**CCDC157, Coiled-coil domain-containing protein 157, Homo sapiens**

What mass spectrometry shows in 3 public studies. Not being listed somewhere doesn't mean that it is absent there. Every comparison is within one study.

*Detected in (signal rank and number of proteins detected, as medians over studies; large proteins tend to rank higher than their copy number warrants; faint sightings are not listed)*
- testis | no. 2700 of 5700 (1 study)

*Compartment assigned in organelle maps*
- nucleus | NCI-H1568 cells, NCI-H1975 cells, NCI-H2009 cells, NCI-H727 cells

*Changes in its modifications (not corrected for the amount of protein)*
- S175 phosphorylation (Q569K6): human ML-1 cells; 10% serum (10 min) vs untreated: 4.2x lower (n=4)